# Targeted polar metabolite panel in serum of healthy human adults

Serum was collected from fasting adults confirmed by colonoscopy to have neither colorectal cancer nor polyps. These people served as controls in a colorectal cancer screening study. Polar metabolites from central carbon, amino acid, nucleotide and other pathways were measured by targeted hydrophilic-interaction LC-MS/MS on a triple quadrupole instrument.

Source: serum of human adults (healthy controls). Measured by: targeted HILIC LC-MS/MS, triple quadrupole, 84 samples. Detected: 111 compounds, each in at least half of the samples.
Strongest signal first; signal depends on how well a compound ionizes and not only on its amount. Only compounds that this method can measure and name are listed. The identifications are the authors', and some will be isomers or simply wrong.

Glucose; Uric acid; Betaine; Lactic acid; Glutamine; Proline; Leucine or Isoleucine; Malonic acid or 3-Hydroxybutyric acid; Histidine; Arginine; Phenylalanine; Creatinine; Lysine; Choline; Citrulline; Creatine; Alanine; Malic acid; Ornithine; Tryptophan; Valine; Serine; Tyrosine; Succinic acid or Methylmalonic acid; Glutamic acid; Fumaric acid; Hypoxanthine; Maleic acid; Acetylcholine.
2-Oxoglutaric acid; Xanthine; Dimethylglycine; Methylsuccinic acid; Homogentisic acid; Aspartic acid; Taurine; Fructose 1,6-bisphosphate or Fructose 2,6-bisphosphate; Glyceraldehyde 3-phosphate or Dihydroxyacetone phosphate; Hydroxyproline or Aminolevulinic acid; Linolenic acid; Homovanillic acid; Citraconic acid; Methionine; Asparagine; Glucose 1,6-bisphosphate; Aconitic acid; Acetoacetic acid; N-Acetylglycine; 1-Methyladenosine; Glutaric acid; Oxaloacetic acid; 4-Pyridoxic acid; Epinephrine; Glyceric acid; Fructose; Threonine; Glucuronic acid; dTMP.
AMP; 2-Aminoadipic acid; Glycerol 3-phosphate; Cystine; Glycine; Adipic acid; Pantothenic acid; Glycochenodeoxycholic acid; Pyruvic acid; Phosphoenolpyruvic acid; Erythrose; Biotin; Oxalic acid; Hippuric acid; Pyridoxal 5'-phosphate; Cystamine; IMP; Carnitine; Xanthurenic acid; Inosine; Sorbitol; 3-Nitrotyrosine; Allantoin; Orotic acid; Anthranilic acid; Glutathione; 5-Hydroxytryptophan; Pyroglutamic acid; Hydroxyphenylpyruvic acid.
Kynurenine; Margaric acid; Glyceraldehyde; Linoleic acid; Adenylosuccinic acid; Kynurenic acid; 3-Aminoisobutyric acid; Nicotinamide; Guanidoacetic acid; Leucic acid; 1-Methylhistamine; Glycocholic acid: detected in 80 of 84; GABA; Salicyluric acid; Cytosine: detected in 71 of 84; Guanosine: detected in 81 of 84; Xanthosine; Cytidine; Adenosine; Uridine; Propionic acid; N2,N2-Dimethylguanosine; Deoxyuridine; Cystathionine.

Glucose leads the list, followed by uric acid, betaine, lactate and a broad set of amino acids led by glutamine and proline, which is what circulating polar metabolites usually look like. Signal in targeted MRM depends on how well each compound ionizes and fragments, so the order across different compounds is only a rough guide to their concentrations.